## Kidney metabolites in male C57BL/6N mice on a 45% fat, sugar-containing diet versus low-fat chow

Male C57BL/6N mice aged 6–7 weeks were fed for 150 days either a high-fat diet with added sugar (45% of calories from fat) or a low-fat control chow (10% of calories from fat). Kidneys were flash frozen, and derivatized extracts were profiled by gas chromatography time-of-flight mass spectrometry.

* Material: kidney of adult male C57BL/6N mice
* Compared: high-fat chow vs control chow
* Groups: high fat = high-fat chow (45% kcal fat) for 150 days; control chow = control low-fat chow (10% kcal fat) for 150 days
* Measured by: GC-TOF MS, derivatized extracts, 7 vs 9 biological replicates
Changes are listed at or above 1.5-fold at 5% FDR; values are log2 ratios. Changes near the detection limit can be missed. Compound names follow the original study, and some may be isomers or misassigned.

Of 204 compounds compared, none was higher and 1 lower in “high fat” than in “control chow”.

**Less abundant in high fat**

| compound | log2 ratio | replicates agreeing |
| --- | --- | --- |
| 1,5-Anhydroglucitol | -1.4 | 7/7 |

1,5-Anhydroglucitol is a dietary polyol that competes with glucose for reabsorption in the kidney, so its levels fall when glucose load rises; in people it is a clinical marker of hyperglycaemia. It also falls in mice fed a 60% fat diet.